ANXA5 – Annexin A5 in Macaca fascicularis [Q4R4H7]

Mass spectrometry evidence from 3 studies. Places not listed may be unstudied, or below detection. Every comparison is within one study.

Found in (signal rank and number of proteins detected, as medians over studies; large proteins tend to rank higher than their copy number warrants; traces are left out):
spinal cord	rank 79 of 5200 (1 study)
cerebral cortex	rank 260 of 5300 (1 study)
liver	rank 530 of 4300 (1 study)

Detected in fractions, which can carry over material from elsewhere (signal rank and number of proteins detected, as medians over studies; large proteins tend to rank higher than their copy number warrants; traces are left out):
cerebral cortex, synaptosomes	rank 450 of 7900 (1 study)